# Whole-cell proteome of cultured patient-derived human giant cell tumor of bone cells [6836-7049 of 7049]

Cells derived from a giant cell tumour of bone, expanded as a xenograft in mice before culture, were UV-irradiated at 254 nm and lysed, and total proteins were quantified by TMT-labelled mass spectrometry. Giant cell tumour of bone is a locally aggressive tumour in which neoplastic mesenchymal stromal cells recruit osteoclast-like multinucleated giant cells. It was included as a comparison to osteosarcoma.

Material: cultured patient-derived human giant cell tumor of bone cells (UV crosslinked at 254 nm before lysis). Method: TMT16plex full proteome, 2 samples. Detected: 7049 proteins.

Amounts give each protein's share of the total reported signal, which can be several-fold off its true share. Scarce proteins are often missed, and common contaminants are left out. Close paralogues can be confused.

TTLL4 Tubulin polyglutamylase TTLL4 | 3.4 ppm, detected in 1 of 2
RECK Reversion-inducing cysteine-rich protein with Kazal motifs | 3.4 ppm
AIG1 Androgen-induced gene 1 protein | 3.4 ppm, detected in 1 of 2
TPGS2 Tubulin polyglutamylase complex subunit 2 | 3.4 ppm, detected in 1 of 2
SLC6A15 Sodium-dependent neutral amino acid transporter B(0)AT2 | 3.4 ppm
AAED1 Thioredoxin-like protein AAED1 | 3.4 ppm
HAS2 Hyaluronan synthase 2 | 3.4 ppm, detected in 1 of 2
RBM41 RNA-binding protein 41 | 3.4 ppm, detected in 1 of 2
LSAMP Limbic system-associated membrane protein | 3.4 ppm
NFIB Nuclear factor 1 | 3.4 ppm, detected in 1 of 2
FAM76A Protein FAM76A | 3.4 ppm
PACC1 Proton-activated chloride channel | 3.3 ppm
RNF135 E3 ubiquitin-protein ligase RNF135 | 3.3 ppm
TRPM4 Transient receptor potential cation channel subfamily M member 4 | 3.3 ppm
ZNF770 Zinc finger protein 770 | 3.3 ppm
CCDC115 Coiled-coil domain-containing protein 115 | 3.3 ppm
YOD1 Ubiquitin thioesterase OTU1 | 3.3 ppm
MTG2 Mitochondrial ribosome-associated GTPase 2 | 3.3 ppm
ANK2 Ankyrin-2 | 3.3 ppm
SP1 Transcription factor Sp1 | 3.3 ppm
SENP5 Sentrin-specific protease 5 | 3.2 ppm
SH3BP5 SH3 domain-binding protein 5 | 3.2 ppm
XPA DNA repair protein-complementing XP-A cells | 3.2 ppm
VPS37B Vacuolar protein sorting-associated protein 37B | 3.2 ppm
R3HDM2 R3H domain-containing protein 2 | 3.2 ppm
RHOB Rho-related GTP-binding protein RhoB | 3.2 ppm
CHRM2 Muscarinic acetylcholine receptor M2 | 3.2 ppm
USP30 Ubiquitin carboxyl-terminal hydrolase 30 | 3.1 ppm, detected in 1 of 2
OLFML3 Olfactomedin-like protein 3 | 3.1 ppm, detected in 1 of 2
ENGASE Cytosolic endo-beta-N-acetylglucosaminidase | 3.1 ppm
MAN2A2 Alpha-mannosidase | 3.1 ppm
CTDSP2 Carboxy-terminal domain RNA polymerase II polypeptide A small phosphatase 2 | 3.1 ppm, detected in 1 of 2
GSE1 Genetic suppressor element 1 | 3.1 ppm
YPEL5 Protein yippee-like 5 | 3.1 ppm
SERPINF1 Pigment epithelium-derived factor | 3 ppm, detected in 1 of 2
ZNF561 Zinc finger protein 561 | 3 ppm, detected in 1 of 2
ISOC2 Isochorismatase domain-containing protein 2 | 3 ppm
KDELR1 ER lumen protein-retaining receptor 1 | 3 ppm, detected in 1 of 2
FAM134C Protein FAM134C | 3 ppm, detected in 1 of 2
FANCA Fanconi anemia group A protein | 2.9 ppm
KMT5B Histone-lysine N-methyltransferase KMT5B | 2.9 ppm, detected in 1 of 2
PRXL2A Peroxiredoxin-like 2A | 2.9 ppm
AHR Aryl hydrocarbon receptor | 2.9 ppm
ITPRIPL2 Inositol 1,4,5-trisphosphate receptor-interacting protein-like 2 | 2.8 ppm
MLLT3 Protein AF-9 | 2.8 ppm
PLEKHO1 Pleckstrin homology domain-containing family O member 1 | 2.8 ppm
ANKRD26 Ankyrin repeat domain-containing protein 26 | 2.8 ppm
MX1 Interferon-induced GTP-binding protein Mx1 | 2.8 ppm
NABP2 SOSS complex subunit B1 | 2.8 ppm
SOX4 Transcription factor SOX-4 | 2.8 ppm, detected in 1 of 2
LIMK1 LIM domain kinase 1 | 2.8 ppm
EFEMP1 EGF-containing fibulin-like extracellular matrix protein 1 | 2.8 ppm
ZNF16 Zinc finger protein 16 | 2.8 ppm
SGK3 Serine/threonine-protein kinase Sgk3 | 2.8 ppm
METTL10 Protein-lysine N-methyltransferase METTL10 | 2.7 ppm
KDM4B Lysine-specific demethylase 4B | 2.7 ppm, detected in 1 of 2
PITX1 Pituitary homeobox 1 | 2.7 ppm
ALDH1L1 Cytosolic 10-formyltetrahydrofolate dehydrogenase | 2.7 ppm
ME3 Malic enzyme | 2.7 ppm, detected in 1 of 2
HDHD3 Haloacid dehalogenase-like hydrolase domain-containing protein 3 | 2.7 ppm
LRP12 Low-density lipoprotein receptor-related protein 12 | 2.6 ppm
PATJ InaD-like protein | 2.6 ppm, detected in 1 of 2
LPIN3 Phosphatidate phosphatase LPIN3 | 2.6 ppm, detected in 1 of 2
SPOCK1 Testican-1 | 2.6 ppm, detected in 1 of 2
ABCC5 ATP-binding cassette sub-family C member 5 | 2.6 ppm
NBEA Neurobeachin | 2.6 ppm, detected in 1 of 2
TTC3 E3 ubiquitin-protein ligase TTC3 | 2.6 ppm
GMIP GEM-interacting protein | 2.6 ppm
RSRC2 Arginine/serine-rich coiled-coil protein 2 | 2.6 ppm
COL10A1 Collagen alpha-1(X) chain | 2.6 ppm
RAD54L2 Helicase ARIP4 | 2.5 ppm
PEG10 Retrotransposon-derived protein PEG10 | 2.5 ppm
ZDHHC18 Palmitoyltransferase ZDHHC18 | 2.5 ppm, detected in 1 of 2
METTL2A tRNA N(3)-cytidine methyltransferase METTL2A | 2.5 ppm
ZNF184 Zinc finger protein 184 | 2.5 ppm
TRAK2 Trafficking kinesin-binding protein 2 | 2.5 ppm, detected in 1 of 2
FOXC1 Forkhead box protein C1 | 2.5 ppm
LOXL4 Lysyl oxidase homolog 4 | 2.5 ppm
ABAT 4-aminobutyrate aminotransferase, mitochondrial | 2.5 ppm, detected in 1 of 2
SERINC5 Serine incorporator 5 | 2.5 ppm, detected in 1 of 2
FZR1 Fizzy-related protein homolog | 2.4 ppm
RGP1 RAB6A-GEF complex partner protein 2 | 2.4 ppm, detected in 1 of 2
DPYSL4 Dihydropyrimidinase-related protein 4 | 2.4 ppm
GPAM Glycerol-3-phosphate acyltransferase 1, mitochondrial | 2.4 ppm, detected in 1 of 2
SLC16A7 Monocarboxylate transporter 2 | 2.4 ppm
SLC39A1 Zinc transporter ZIP1 | 2.4 ppm
LGR4 Leucine-rich repeat-containing G-protein coupled receptor 4 | 2.4 ppm
MECOM MDS1 and EVI1 complex locus protein EVI1 | 2.4 ppm
CYP27A1 Sterol 26-hydroxylase, mitochondrial | 2.4 ppm
MAGED4 Melanoma-associated antigen D4 | 2.4 ppm
COL16A1 Collagen alpha-1(XVI) chain | 2.3 ppm
RNF170 E3 ubiquitin-protein ligase RNF170 | 2.3 ppm
HVCN1 Voltage-gated hydrogen channel 1 | 2.3 ppm
TDRP Testis development-related protein | 2.3 ppm
IFT57 Intraflagellar transport protein 57 homolog | 2.3 ppm, detected in 1 of 2
MED30 Mediator of RNA polymerase II transcription subunit 30 | 2.3 ppm, detected in 1 of 2
ACAP3 Arf-GAP with coiled-coil, ANK repeat and PH domain-containing protein 3 | 2.3 ppm
AKIP1 A-kinase-interacting protein 1 | 2.3 ppm
DNMT3B DNA (cytosine-5)-methyltransferase 3B | 2.2 ppm
MFSD5 Molybdate-anion transporter | 2.2 ppm
YBEY Endoribonuclease YbeY | 2.2 ppm, detected in 1 of 2
EBF1 Transcription factor COE1 | 2.2 ppm, detected in 1 of 2
ATP11A Phospholipid-transporting ATPase | 2.2 ppm, detected in 1 of 2
ZSCAN18 Zinc finger and SCAN domain-containing protein 18 | 2.2 ppm
KLHL26 Kelch-like protein 26 | 2.2 ppm
KATNBL1 KATNB1-like protein 1 | 2.1 ppm
SPANXB1 Sperm protein associated with the nucleus on the X chromosome B1 | 2.1 ppm
PKN3 Serine/threonine-protein kinase N3 | 2.1 ppm, detected in 1 of 2
SEMA5A Semaphorin-5A | 2.1 ppm, detected in 1 of 2
UVSSA UV-stimulated scaffold protein A | 2.1 ppm
EVI5L EVI5-like protein | 2.1 ppm
CASS4 Cas scaffolding protein family member 4 | 2.1 ppm
NOS1AP Carboxyl-terminal PDZ ligand of neuronal nitric oxide synthase protein | 2 ppm
NOMO1 Nodal modulator 1 | 2 ppm
HERPUD1 Homocysteine-responsive endoplasmic reticulum-resident ubiquitin-like domain member 1 protein | 2 ppm, detected in 1 of 2
CELF5 CUGBP Elav-like family member 5 | 2 ppm
ZC3H12A Endoribonuclease ZC3H12A | 2 ppm
CA5B Carbonic anhydrase 5B, mitochondrial | 2 ppm
ZNF280D Zinc finger protein 280D | 2 ppm
IL17RA Interleukin-17 receptor A | 1.9 ppm, detected in 1 of 2
GLT8D2 Glycosyltransferase 8 domain-containing protein 2 | 1.9 ppm, detected in 1 of 2
APEX2 DNA-(apurinic or apyrimidinic site) endonuclease 2 | 1.9 ppm
CRELD1 Protein disulfide isomerase CRELD1 | 1.9 ppm
SP3 Transcription factor Sp3 | 1.9 ppm
ARHGAP44 Rho GTPase-activating protein 44 | 1.9 ppm, detected in 1 of 2
UQCC4 Ubiquinol-cytochrome c reductase complex assembly factor 4 | 1.9 ppm, detected in 1 of 2
WWC1 Protein KIBRA | 1.9 ppm
TNKS Poly [ADP-ribose] polymerase | 1.9 ppm, detected in 1 of 2
SLC4A4 Electrogenic sodium bicarbonate cotransporter 1 | 1.9 ppm
SLC22A18 Solute carrier family 22 (Organic cation transporter), member 18, isoform CRA_a | 1.9 ppm
B3GNT9 UDP-GlcNAc:betaGal beta-1,3-N-acetylglucosaminyltransferase 9 | 1.9 ppm
PPP1R14B Protein phosphatase 1 regulatory subunit 14B | 1.9 ppm
NRG1 Pro-neuregulin-1, membrane-bound isoform | 1.8 ppm
RAD9A Cell cycle checkpoint control protein RAD9A | 1.8 ppm
SPRED2 Sprouty-related, EVH1 domain-containing protein 2 | 1.8 ppm, detected in 1 of 2
FZD6 Frizzled homolog 6 (Drosophila), isoform CRA_b | 1.8 ppm, detected in 1 of 2
BBS9 Protein PTHB1 | 1.8 ppm
RNFT1 E3 ubiquitin-protein ligase RNFT1 | 1.8 ppm, detected in 1 of 2
NSD1 Histone-lysine N-methyltransferase, H3 lysine-36 specific | 1.8 ppm, detected in 1 of 2
MMAA Methylmalonic aciduria type A protein, mitochondrial | 1.7 ppm, detected in 1 of 2
PFKFB4 6-phosphofructo-2-kinase/fructose-2,6-bisphosphatase 4 | 1.7 ppm, detected in 1 of 2
DFFB DNA fragmentation factor subunit beta | 1.7 ppm, detected in 1 of 2
GLRX5 Glutaredoxin-related protein 5, mitochondrial | 1.7 ppm
TUSC1 Tumor suppressor candidate gene 1 protein | 1.7 ppm
GNAI1 Guanine nucleotide-binding protein G(i) subunit alpha-1 | 1.6 ppm
RILPL2 RILP-like protein 2 | 1.6 ppm
KAT5 Histone acetyltransferase | 1.6 ppm, detected in 1 of 2
ZNF48 Zinc finger protein 48 | 1.6 ppm
PCDHGA11 Protocadherin gamma-A11 | 1.6 ppm, detected in 1 of 2
CEP63 Centrosomal protein of 63 kDa | 1.6 ppm
FASTKD3 FAST kinase domain-containing protein 3, mitochondrial | 1.6 ppm
CD99L2 CD99 antigen-like protein 2 | 1.6 ppm
ZXDC Zinc finger protein ZXDC | 1.6 ppm
CARMIL2 Capping protein, Arp2/3 and myosin-I linker protein 2 | 1.6 ppm
JADE3 Protein Jade-3 | 1.5 ppm
XYLT1 Xylosyltransferase 1 | 1.5 ppm, detected in 1 of 2
PLEKHJ1 Pleckstrin homology domain-containing family J member 1 | 1.5 ppm
GLI3 Transcriptional activator GLI3 | 1.5 ppm, detected in 1 of 2
GPR180 Integral membrane protein GPR180 | 1.5 ppm
INSR Insulin receptor | 1.5 ppm, detected in 1 of 2
ALPK2 Alpha-protein kinase 2 | 1.5 ppm
COCH Cochlin | 1.5 ppm
USP54 Ubiquitin carboxyl-terminal hydrolase 54 | 1.4 ppm, detected in 1 of 2
NEK4 Serine/threonine-protein kinase Nek4 | 1.4 ppm, detected in 1 of 2
ACADS Short-chain-specific acyl-CoA dehydrogenase, mitochondrial | 1.4 ppm
NPEPL1 Probable aminopeptidase NPEPL1 | 1.4 ppm
DPF3 Zinc finger protein DPF3 | 1.4 ppm, detected in 1 of 2
IMPA2 Inositol monophosphatase 2 | 1.4 ppm, detected in 1 of 2
EVL Ena/VASP-like protein | 1.4 ppm
KCTD9 BTB/POZ domain-containing protein KCTD9 | 1.3 ppm
SOX13 Transcription factor SOX-13 | 1.3 ppm, detected in 1 of 2
BAIAP2L2 BAR/IMD domain-containing adapter protein 2-like 2 | 1.3 ppm, detected in 1 of 2
TBC1D8 TBC1 domain family member 8 | 1.3 ppm
LRP4 Low-density lipoprotein receptor-related protein 4 | 1.3 ppm, detected in 1 of 2
ANKRD46 Ankyrin repeat domain-containing protein 46 | 1.2 ppm, detected in 1 of 2
DAPK1 Death-associated protein kinase 1 | 1.2 ppm, detected in 1 of 2
ZNF3 Zinc finger protein 3 | 1.2 ppm, detected in 1 of 2
FANCB Fanconi anemia group B protein | 1.2 ppm, detected in 1 of 2
LTBP3 Latent-transforming growth factor beta-binding protein 3 | 1.2 ppm, detected in 1 of 2
ZUP1 Zinc finger-containing ubiquitin peptidase 1 | 1.1 ppm, detected in 1 of 2
ANKRD12 Ankyrin repeat domain-containing protein 12 | 1.1 ppm, detected in 1 of 2
SH2B1 SH2B adapter protein 1 | 1.1 ppm, detected in 1 of 2
GIMAP4 GTPase IMAP family member 4 | 1.1 ppm, detected in 1 of 2
ZNF444 Zinc finger protein 444 | 1.1 ppm, detected in 1 of 2
PAMR1 Inactive serine protease PAMR1 | 1.1 ppm, detected in 1 of 2
PTPDC1 Protein tyrosine phosphatase domain-containing protein 1 | 1 ppm, detected in 1 of 2
MRFAP1 MORF4 family-associated protein 1 | 0.99 ppm, detected in 1 of 2
MBTD1 MBT domain-containing protein 1 | 0.99 ppm, detected in 1 of 2
ADAMTS12 A disintegrin and metalloproteinase with thrombospondin motifs 12 | 0.97 ppm, detected in 1 of 2
RBP1 Retinol binding protein 1, cellular | 0.93 ppm
FAM20C Extracellular serine/threonine protein kinase FAM20C | 0.92 ppm, detected in 1 of 2
ARL13B ADP-ribosylation factor-like protein 13B | 0.91 ppm
PPP1R13B Apoptosis-stimulating of p53 protein 1 | 0.89 ppm, detected in 1 of 2
PRR3 Proline-rich protein 3 | 0.86 ppm
EPT1 Ethanolaminephosphotransferase 1 | 0.81 ppm
ERICH1 Glutamate-rich protein 1 | 0.77 ppm, detected in 1 of 2
CLUAP1 Clusterin associated protein 1, isoform CRA_a | 0.77 ppm
LOXL3 Lysyl oxidase homolog 3 | 0.75 ppm, detected in 1 of 2
FRMPD3 FERM and PDZ domain-containing protein 3 | 0.71 ppm, detected in 1 of 2
ZNF827 Zinc finger protein 827 | 0.7 ppm, detected in 1 of 2
RASA4B Ras GTPase-activating protein 4B | 0.68 ppm, detected in 1 of 2
MROH1 Maestro heat-like repeat-containing protein family member 1 | 0.68 ppm, detected in 1 of 2
AXIN1 Axin-1 | 0.67 ppm, detected in 1 of 2
FAM160A2 FTS and Hook-interacting protein | 0.56 ppm, detected in 1 of 2
NDOR1 NADPH-dependent diflavin oxidoreductase 1 | 0.56 ppm, detected in 1 of 2
ESRRA Steroid hormone receptor ERR1 | 0.53 ppm, detected in 1 of 2
SLC39A7 Zinc transporter SLC39A7 | 0.5 ppm, detected in 1 of 2
SHPRH E3 ubiquitin-protein ligase SHPRH | 0.45 ppm, detected in 1 of 2
ZBTB24 Zinc finger and BTB domain-containing protein 24 | 0.44 ppm, detected in 1 of 2
CIBAR1 CBY1-interacting BAR domain-containing protein 1 | 0.43 ppm, detected in 1 of 2
DLX6 Homeobox protein DLX-6 | 0.42 ppm, detected in 1 of 2
DLG3 Discs, large homolog 3 (Neuroendocrine-dlg, Drosophila), isoform CRA_b | 0.42 ppm, detected in 1 of 2
ZNF516 Zinc finger protein 516 | 0.36 ppm, detected in 1 of 2
SUMF1 Sulfatase-modifying factor 1 | 0.21 ppm, detected in 1 of 2